**Lipids of the proximal small intestine of uninfected C57BL/6J mice, positive-ion mode**

Segments of the proximal small intestine were taken from healthy C57BL/6J mice that served as uninfected controls in a study of the intestinal parasite Giardia intestinalis. The tissue was homogenized in organic solvent, and the extract was profiled by reversed-phase liquid chromatography with high-resolution mass spectrometry in positive-ion mode. This mode favours choline-containing phospholipids, sphingomyelins and neutral lipids such as triglycerides.

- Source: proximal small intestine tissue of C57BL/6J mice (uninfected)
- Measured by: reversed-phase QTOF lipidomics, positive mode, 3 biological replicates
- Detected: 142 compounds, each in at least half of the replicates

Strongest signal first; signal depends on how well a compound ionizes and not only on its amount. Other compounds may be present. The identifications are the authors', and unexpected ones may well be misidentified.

- PC 34:2
- PC 36:2
- PC 36:4
- PC 38:4
- SM 34:1;O2
- PC 36:3
- PC 36:1
- PC 38:6
- PE 38:4
- PC 32:0
- PC 36:5
- PC 40:6
- TG 52:3
- PC 38:5
- TG 52:2
- TG 54:4
- TG 54:3
- PC 38:3
- TG 52:4
- TG 50:2
- PE 34:2
- PC 35:2
- TG 50:1
- TG 54:5
- PC 40:7
- LPC 18:0
- LPC 16:0
- PE 38:6
- PC 34:0
- SM 36:1;O2
- PC 32:1
- TG 52:1
- TG 54:2
- SM 34:0
- SM 42:2;O2
- PE 36:1
- DG 34:2
- PC 34:3
- SM 33:1;O2
- PC 37:2
- PE O-40:6 or PE P-40:5
- SM 40:1;O2
- PC 40:8
- TG 54:6
- SM 38:1;O2
- PC 37:4
- PC 40:5
- PE P-38:4 or PE O-38:5
- TG 56:8
- PE P-36:4 or PE O-36:5
- PC 38:2
- DG 36:3
- TG 48:0
- SM 42:1;O2
- TG 48:1
- TG 56:6
- PC 40:4
- TG 54:1
- PC P-38:3 or PC O-38:4
- PC 38:7
- PC 33:2
- TG 58:9
- DG 36:4
- DG 40:6
- PC 35:1
- TG 58:8
- PC O-32:0
- PC 35:3
- TG 58:10
- TG 56:4
- LPC 18:2
- PE O-38:6
- SM 41:1;O2
- PC 33:1
- TG 56:3
- TG 56:5
- TG 52:0
- PC 32:2
- SM 36:2;O2
- DG 34:1
- PC P-34:1 or PC O-34:2
- TG 56:2
- PC O-34:0
- TG 56:7
- LPC 18:1
- PC P-36:1 or PC O-36:2
- PC 37:3
- PC 31:0
- PC P-40:3 or PC O-40:4
- TG 56:1
- SM 32:1;O2
- DG 40:7
- SM 34:2;O2
- PC 35:4
- TG 54:7
- TG 58:2
- DG 38:6
- TG 50:0
- DG 36:1
- PC O-40:6 or PC P-40:5
- DG 38:5
- TG 46:0
- TG 58:1
- CAR 16:0
- PC 34:4
- PC P-42:3 or PC O-42:4
- SM 39:1;O2
- Cer 42:1;O2
- TG 58:3
- TG 60:2
- PE O-36:3
- TG 58:6
- Cer 42:2;O2
- LPC 20:4
- CAR 18:0
- TG 49:1
- TG 49:2
- PC 42:5
- SM 41:2;O2
- TG 53:1
- CAR 18:1
- Cer 40:1;O2
- PC P-42:4 or PC O-42:5
- TG 52:6
- PC 42:7
- PC 36:6
- PC 37:6
- PC 42:6
- SM 36:0;O2
- TG 51:4
- SM 40:0;O2
- PC O-44:5 or PC P-44:4
- CAR 18:2
- LPC 20:0
- TG 58:4
- LPC 22:6
- TG 49:0
- TG 42:1
- TG 50:5
- LPC P-16:0 or LPC O-16:1
- PC 30:1
- LacCer 18:1;O2/16:0

Phosphatidylcholines lead the list, with PC 34:2, PC 36:2 and PC 36:4 at the top, followed by PC 38:4, sphingomyelin SM 34:1;O2 and further phosphatidylcholines, with a series of triglycerides lower down. The segments were excised whole and may carry luminal contents, so some of the triglyceride and diglyceride signal could come from dietary fat in transit.